# PA3998 (UPF0250 protein PA3998) in Pseudomonas aeruginosa

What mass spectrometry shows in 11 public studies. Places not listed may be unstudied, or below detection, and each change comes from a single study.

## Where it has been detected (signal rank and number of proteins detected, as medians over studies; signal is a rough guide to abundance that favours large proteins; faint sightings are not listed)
- cultured cells: #1100 of 2800 (9 studies, middle half 900 to 1400)
- cultured cells (Pseudomonas aeruginosa with Pseudomonas phage phiKZ): #1400 of 3000 (2 studies, 1100 to 1800)

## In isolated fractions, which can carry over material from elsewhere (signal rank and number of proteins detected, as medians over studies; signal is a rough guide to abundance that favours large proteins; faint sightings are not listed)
- cultured cells, soluble fraction: #450 of 2200 (1 study)